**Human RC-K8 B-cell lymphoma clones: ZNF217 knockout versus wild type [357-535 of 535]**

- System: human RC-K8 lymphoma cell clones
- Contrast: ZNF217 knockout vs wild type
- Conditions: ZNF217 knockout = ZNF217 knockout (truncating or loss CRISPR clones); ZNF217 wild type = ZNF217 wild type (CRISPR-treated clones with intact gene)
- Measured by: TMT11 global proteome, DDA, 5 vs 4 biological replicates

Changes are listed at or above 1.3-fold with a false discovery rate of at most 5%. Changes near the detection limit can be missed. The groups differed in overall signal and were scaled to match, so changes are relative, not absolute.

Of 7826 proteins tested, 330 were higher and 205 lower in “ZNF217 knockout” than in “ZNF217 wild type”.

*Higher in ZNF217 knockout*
symbol	accession	description	fold	replicates agreeing	q
ACOX3	O15254	Peroxisomal acyl-coenzyme A oxidase 3	1.5-fold	5/5	0.05
NDUFAF7	Q7L592	Protein arginine methyltransferase NDUFAF7, mitochondrial	1.5-fold	5/5	0.04
NIF3L1	Q9GZT8	NIF3-like protein 1	1.5-fold	5/5	0.005
PEAK1	Q9H792	Inactive tyrosine-protein kinase PEAK1	1.5-fold	5/5	0.02
RO60	P10155	RNA-binding protein RO60	1.5-fold	5/5	0.02
MARS2	Q96GW9	Methionine--tRNA ligase, mitochondrial	1.5-fold	5/5	0.006
TRIM68	Q6AZZ1	E3 ubiquitin-protein ligase TRIM68	1.5-fold	5/5	0.04
CPEB4	Q17RY0	Cytoplasmic polyadenylation element-binding protein 4	1.5-fold	5/5	0.01
HLA-DQA1	P01909	HLA class II histocompatibility antigen, DQ alpha 1 chain	1.5-fold	5/5	0.02
KIF3B	O15066	Kinesin-like protein KIF3B	1.5-fold	5/5	0.02
CCNYL1	Q8N7R7	Cyclin-Y-like protein 1	1.5-fold	5/5	0.02
GNAI2	P04899	Guanine nucleotide-binding protein G(i) subunit alpha-2	1.5-fold	5/5	0.02
MTERF3	Q96E29	Transcription termination factor 3, mitochondrial	1.5-fold	5/5	0.03
PLEKHB1	Q9UF11	Pleckstrin homology domain-containing family B member 1	1.5-fold	5/5	0.03
PFKL	P17858	ATP-dependent 6-phosphofructokinase, liver type	1.5-fold	5/5	0.02
MEGF9	Q9H1U4	Multiple epidermal growth factor-like domains protein 9	1.5-fold	5/5	0.03
RNF25	Q96BH1	E3 ubiquitin-protein ligase RNF25	1.5-fold	5/5	0.004
SPR	P35270	Sepiapterin reductase	1.5-fold	5/5	0.04
NIBAN1	Q9BZQ8	Protein Niban 1	1.5-fold	5/5	0.05
DGKA	P23743	Diacylglycerol kinase alpha	1.5-fold	5/5	0.03
FSD1L	Q9BXM9	FSD1-like protein	1.5-fold	5/5	0.02
FBXO4	Q9UKT5	F-box only protein 4	1.5-fold	5/5	0.05
SLC25A24	Q6NUK1	Mitochondrial adenyl nucleotide antiporter SLC25A24	1.5-fold	5/5	0.04
PARS2	Q7L3T8	Probable proline--tRNA ligase, mitochondrial	1.5-fold	5/5	0.03
DNAJC6	O75061	Auxilin	1.5-fold	5/5	0.02
FLOT1	O75955	Flotillin-1	1.5-fold	5/5	0.03
ITGAV	P06756	Integrin alpha-V	1.5-fold	5/5	0.03
HLA-DOA	P06340	HLA class II histocompatibility antigen, DO alpha chain	1.5-fold	5/5	0.04
FLAD1	Q8NFF5	FAD synthase	1.5-fold	5/5	0.04
STARD5	Q9NSY2	StAR-related lipid transfer protein 5	1.5-fold	5/5	0.05
GFM2	Q969S9	Ribosome-releasing factor 2, mitochondrial	1.5-fold	5/5	0.02
MCCC1	Q96RQ3	Methylcrotonoyl-CoA carboxylase subunit alpha, mitochondrial	1.5-fold	5/5	0.03
ARL15	Q9NXU5	ADP-ribosylation factor-like protein 15	1.5-fold	5/5	0.03
ARHGAP24	Q8N264	Rho GTPase-activating protein 24	1.5-fold	5/5	0.01
RAB5A	P20339	Ras-related protein Rab-5A	1.5-fold	5/5	0.04
HMGCL	P35914	Hydroxymethylglutaryl-CoA lyase, mitochondrial	1.5-fold	5/5	0.02
TYW5	A2RUC4	tRNA wybutosine-synthesizing protein 5	1.5-fold	5/5	0.03
RALGAPA2	Q2PPJ7	Ral GTPase-activating protein subunit alpha-2	1.5-fold	5/5	0.03
GSS	P48637	Glutathione synthetase	1.5-fold	5/5	0.02
TBK1	Q9UHD2	Serine/threonine-protein kinase TBK1	1.5-fold	5/5	0.03
PATJ	Q8NI35	InaD-like protein	1.5-fold	5/5	0.01
CAMSAP2	Q08AD1	Calmodulin-regulated spectrin-associated protein 2	1.5-fold	5/5	0.03
ITM2B	Q9Y287	Integral membrane protein 2B	1.5-fold	5/5	0.02
AMPD2	Q01433	AMP deaminase 2	1.5-fold	5/5	0.02
GOLGA1	Q92805	Golgin subfamily A member 1	1.5-fold	5/5	0.05
GORASP2	Q9H8Y8	Golgi reassembly-stacking protein 2	1.5-fold	5/5	0.01
RMND1	Q9NWS8	Required for meiotic nuclear division protein 1 homolog	1.5-fold	5/5	0.04
TICAM1	Q8IUC6	TIR domain-containing adapter molecule 1	1.5-fold	5/5	0.05
NABP1	Q96AH0	SOSS complex subunit B2	1.5-fold	5/5	0.04
PLEK	P08567	Pleckstrin	1.4-fold	5/5	0.03
GTDC1	Q4AE62	tRNA-queuosine alpha-mannosyltransferase	1.4-fold	5/5	0.04
ROBO1	Q9Y6N7	Roundabout homolog 1	1.4-fold	5/5	0.03
FLOT2	Q14254	Flotillin-2	1.4-fold	5/5	0.03
VRK2	Q86Y07	Serine/threonine-protein kinase VRK2	1.4-fold	5/5	0.01
SPG11	Q96JI7	Spatacsin	1.4-fold	5/5	0.02
GRN	P28799	Progranulin	1.4-fold	5/5	0.02
WDR47	O94967	WD repeat-containing protein 47	1.4-fold	5/5	0.05
RAB11B	Q15907	Ras-related protein Rab-11B	1.4-fold	5/5	0.05
FAM83H	Q6ZRV2	Protein FAM83H	1.4-fold	5/5	0.02
FTH1	P02794	Ferritin heavy chain	1.4-fold	5/5	0.05
FARSB	Q9NSD9	Phenylalanine--tRNA ligase beta subunit	1.4-fold	5/5	0.02
HSPD1	P10809	60 kDa heat shock protein, mitochondrial	1.4-fold	5/5	0.04
PELO	Q9BRX2	Protein pelota homolog	1.4-fold	5/5	0.02
OLA1	Q9NTK5	Obg-like ATPase 1	1.4-fold	5/5	0.03
FAM114A2	Q9NRY5	Protein FAM114A2	1.4-fold	5/5	0.02
STX17	P56962	Syntaxin-17	1.4-fold	5/5	0.04
GFUS	Q13630	GDP-L-fucose synthase	1.4-fold	5/5	0.04
ATG4A	Q8WYN0	Cysteine protease ATG4A	1.4-fold	5/5	0.03
OXR1	Q8N573	Oxidation resistance protein 1	1.4-fold	5/5	0.04
HIVEP2	P31629	Transcription factor HIVEP2	1.4-fold	5/5	0.02
CAMK2D	Q13557	Calcium/calmodulin-dependent protein kinase type II subunit delta	1.4-fold	5/5	0.04
CUL7	Q14999	Cullin-7	1.4-fold	5/5	0.04
GRAMD2B	Q96HH9	GRAM domain-containing protein 2B	1.4-fold	5/5	0.04
PCMTD1	Q96MG8	Protein-L-isoaspartate O-methyltransferase domain-containing protein 1	1.4-fold	5/5	0.04
DHRS1	Q96LJ7	Dehydrogenase/reductase SDR family member 1	1.4-fold	5/5	0.02
TANC1	Q9C0D5	Protein TANC1	1.4-fold	5/5	0.03
AP2B1	P63010	AP-2 complex subunit beta	1.4-fold	5/5	0.04
TIGAR	Q9NQ88	Fructose-2,6-bisphosphatase TIGAR	1.4-fold	5/5	0.05
NDOR1	Q9UHB4	NADPH-dependent diflavin oxidoreductase 1	1.4-fold	5/5	0.02
BCKDHA	P12694	2-oxoisovalerate dehydrogenase subunit alpha, mitochondrial	1.4-fold	5/5	0.02
UCHL3	P15374	Ubiquitin carboxyl-terminal hydrolase isozyme L3	1.4-fold	5/5	0.03
RRAS2	P62070	Ras-related protein R-Ras2	1.4-fold	5/5	0.03
ANXA7	P20073	Annexin A7	1.4-fold	5/5	0.05
PNPLA4	P41247	Patatin-like phospholipase domain-containing protein 4	1.4-fold	5/5	0.03
MAP4K2	Q12851	Mitogen-activated protein kinase kinase kinase kinase 2	1.4-fold	5/5	0.02
CAPN1	P07384	Calpain-1 catalytic subunit	1.4-fold	5/5	0.03
LYPLAL1	Q5VWZ2	Lysophospholipase-like protein 1	1.4-fold	5/5	0.03
FOXRED1	Q96CU9	FAD-dependent oxidoreductase domain-containing protein 1	1.4-fold	5/5	0.01
MAIP1	Q8WWC4	m-AAA protease-interacting protein 1, mitochondrial	1.4-fold	5/5	0.05
PPP3CA	Q08209	Protein phosphatase 3 catalytic subunit alpha	1.4-fold	5/5	0.04
RNPEP	Q9H4A4	Aminopeptidase B	1.4-fold	5/5	0.03
APAF1	O14727	Apoptotic protease-activating factor 1	1.4-fold	5/5	0.04
PMVK	Q15126	Phosphomevalonate kinase	1.4-fold	5/5	0.04
CDKN1B	P46527	Cyclin-dependent kinase inhibitor 1B	1.4-fold	5/5	0.04
LRSAM1	Q6UWE0	E3 ubiquitin-protein ligase LRSAM1	1.4-fold	5/5	0.02
EML4	Q9HC35	Echinoderm microtubule-associated protein-like 4	1.4-fold	5/5	0.04
USP25	Q9UHP3	Ubiquitin carboxyl-terminal hydrolase 25	1.4-fold	5/5	0.02
GUF1	Q8N442	Translation factor GUF1, mitochondrial	1.4-fold	5/5	0.03
PEX16	Q9Y5Y5	Peroxisomal membrane protein PEX16	1.4-fold	5/5	0.05
HDHD3	Q9BSH5	Haloacid dehalogenase-like hydrolase domain-containing protein 3	1.4-fold	5/5	0.04
ISOC2	Q96AB3	Isochorismatase domain-containing protein 2	1.4-fold	5/5	0.03
CAMK1D	Q8IU85	Calcium/calmodulin-dependent protein kinase type 1D	1.4-fold	5/5	0.03
PDPR	Q8NCN5	Pyruvate dehydrogenase phosphatase regulatory subunit, mitochondrial	1.4-fold	5/5	0.03
TP53BP2	Q13625	Apoptosis-stimulating of p53 protein 2	1.4-fold	5/5	0.03
TRIO	O75962	Triple functional domain protein	1.4-fold	5/5	0.03
PEX13	Q92968	Peroxisomal membrane protein PEX13	1.4-fold	5/5	0.03
PDF	Q9HBH1	Peptide deformylase, mitochondrial	1.4-fold	5/5	0.05
RARS2	Q5T160	Probable arginine--tRNA ligase, mitochondrial	1.4-fold	5/5	0.03
STX7	O15400	Syntaxin-7	1.4-fold	5/5	0.01
PDCD6	O75340	Programmed cell death protein 6	1.4-fold	5/5	0.05
RINL	Q6ZS11	Ras and Rab interactor-like protein	1.4-fold	5/5	0.05
RPE	Q96AT9	Ribulose-phosphate 3-epimerase	1.4-fold	5/5	0.04
ASAP1	Q9ULH1	Arf-GAP with SH3 domain, ANK repeat and PH domain-containing protein 1	1.4-fold	5/5	0.02
IDNK	Q5T6J7	Probable gluconokinase	1.4-fold	5/5	0.03
SRC	P12931	Proto-oncogene tyrosine-protein kinase Src	1.4-fold	5/5	0.04
NFS1	Q9Y697	Cysteine desulfurase	1.4-fold	5/5	0.04
ECHS1	P30084	Enoyl-CoA hydratase, mitochondrial	1.3-fold	5/5	0.03
TKFC	Q3LXA3	Triokinase/FMN cyclase	1.3-fold	5/5	0.03
METTL21A	Q8WXB1	Protein N-lysine methyltransferase METTL21A	1.3-fold	5/5	0.05
ZFYVE1	Q9HBF4	Zinc finger FYVE domain-containing protein 1	1.3-fold	5/5	0.04
RMDN1	Q96DB5	Regulator of microtubule dynamics protein 1	1.3-fold	5/5	0.04
NEDD4L	Q96PU5	E3 ubiquitin-protein ligase NEDD4-like	1.3-fold	5/5	0.02
RTCA	O00442	RNA 3'-terminal phosphate cyclase	1.3-fold	5/5	0.04
MOSPD2	Q8NHP6	Motile sperm domain-containing protein 2	1.3-fold	5/5	0.02
VPS33B	Q9H267	Vacuolar protein sorting-associated protein 33B	1.3-fold	5/5	0.05
TAB3	Q8N5C8	TGF-beta-activated kinase 1 and MAP3K7-binding protein 3	1.3-fold	5/5	0.04
IARS2	Q9NSE4	Isoleucine--tRNA ligase, mitochondrial	1.3-fold	5/5	0.03
VCL	P18206	Vinculin	1.3-fold	5/5	0.05
BPNT1	O95861	3'(2'),5'-bisphosphate nucleotidase 1	1.3-fold	5/5	0.05
MAP7	Q14244	Ensconsin	1.3-fold	5/5	0.03
INPP4B	O15327	Inositol polyphosphate 4-phosphatase type II	1.3-fold	5/5	0.03
STK11IP	Q8N1F8	Serine/threonine-protein kinase 11-interacting protein	1.3-fold	5/5	0.02
HSD17B10	Q99714	3-hydroxyacyl-CoA dehydrogenase type-2	1.3-fold	5/5	0.04
UFSP2	Q9NUQ7	Ufm1-specific protease 2	1.3-fold	5/5	0.05
VIPAS39	Q9H9C1	Spermatogenesis-defective protein 39 homolog	1.3-fold	5/5	0.03
MAP3K20	Q9NYL2	Mitogen-activated protein kinase kinase kinase 20	1.3-fold	5/5	0.04
STAMBP	O95630	STAM-binding protein	1.3-fold	5/5	0.02
TMEM87B	Q96K49	Transmembrane protein 87B	1.3-fold	5/5	0.05
OGDH	Q02218	2-oxoglutarate dehydrogenase complex component E1	1.3-fold	5/5	0.04
CLIC1	O00299	Chloride intracellular channel protein 1	1.3-fold	5/5	0.03
NSUN2	Q08J23	RNA cytosine C(5)-methyltransferase NSUN2	1.3-fold	5/5	0.02
SYNE3	Q6ZMZ3	Nesprin-3	1.3-fold	5/5	0.04
TPMT	P51580	Thiopurine S-methyltransferase	1.3-fold	5/5	0.04
PEX3	P56589	Peroxisomal biogenesis factor 3	1.3-fold	5/5	0.03
IRAK4	Q9NWZ3	Interleukin-1 receptor-associated kinase 4	1.3-fold	5/5	0.05
AFF1	P51825	AF4/FMR2 family member 1	1.3-fold	5/5	0.05
FKBP15	Q5T1M5	FK506-binding protein 15	1.3-fold	5/5	0.01
EXOG	Q9Y2C4	Nuclease EXOG, mitochondrial	1.3-fold	5/5	0.03
RABGGTA	Q92696	Geranylgeranyl transferase type-2 subunit alpha	1.3-fold	5/5	0.04
NAGK	Q9UJ70	N-acetyl-D-glucosamine kinase	1.3-fold	5/5	0.04
ATP5MJ	P56378	ATP synthase F(0) complex subunit j, mitochondrial	1.3-fold	5/5	0.05
NHLRC2	Q8NBF2	NHL repeat-containing protein 2	1.3-fold	5/5	0.03

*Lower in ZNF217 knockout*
gene name	protein id	description	fold	replicates agreeing	q
CD81	P60033	CD81 antigen	1.4-fold	5/5	0.02
DDX27	Q96GQ7	Probable ATP-dependent RNA helicase DDX27	1.4-fold	5/5	0.01
SLC27A4	Q6P1M0	Long-chain fatty acid transport protein 4	1.4-fold	5/5	0.02
IFT88	Q13099	Intraflagellar transport protein 88 homolog	1.4-fold	5/5	0.05
ZNF106	Q9H2Y7	Zinc finger protein 106	1.4-fold	5/5	0.05
PIN1	Q13526	Peptidyl-prolyl cis-trans isomerase NIMA-interacting 1	1.4-fold	5/5	0.04
BRD1	O95696	Bromodomain-containing protein 1	1.4-fold	5/5	0.05
TAF6	P49848	Transcription initiation factor TFIID subunit 6	1.3-fold	5/5	0.02
TTC33	Q6PID6	Tetratricopeptide repeat protein 33	1.3-fold	5/5	0.05
PSPC1	Q8WXF1	Paraspeckle component 1	1.3-fold	5/5	0.04
UCK2	Q9BZX2	Uridine-cytidine kinase 2	1.3-fold	5/5	0.04
RPL24	P83731	Large ribosomal subunit protein eL24	1.3-fold	5/5	0.04
TMEM109	Q9BVC6	Voltage-gated monoatomic cation channel TMEM109	1.3-fold	5/5	0.04
RFC1	P35251	Replication factor C subunit 1	1.3-fold	5/5	0.05
STEEP1	Q9H5V9	STING ER exit protein	1.3-fold	5/5	0.02
CEP76	Q8TAP6	Centrosomal protein of 76 kDa	1.3-fold	5/5	0.04
TTC31	Q49AM3	Tetratricopeptide repeat protein 31	1.3-fold	5/5	0.05
ATP6V1C1	P21283	V-type proton ATPase subunit C 1	1.3-fold	5/5	0.03
RNF220	Q5VTB9	E3 ubiquitin-protein ligase RNF220	1.3-fold	5/5	0.04
UBL4A	P11441	Ubiquitin-like protein 4A	1.3-fold	5/5	0.02
CHMP2A	O43633	Charged multivesicular body protein 2a	1.3-fold	5/5	0.04
RC3H2	Q9HBD1	Roquin-2	1.3-fold	5/5	0.05
UAP1	Q16222	UDP-N-acetylhexosamine pyrophosphorylase	1.3-fold	5/5	0.04
DGCR6L/DGCR6	Q9BY27	Protein DGCR6L	1.3-fold	5/5	0.05
RPL3	P39023	Large ribosomal subunit protein uL3	1.3-fold	5/5	0.03
ISG20L2	Q9H9L3	Interferon-stimulated 20 kDa exonuclease-like 2	1.3-fold	5/5	0.04
N4BP2	Q86UW6	NEDD4-binding protein 2	1.3-fold	5/5	0.04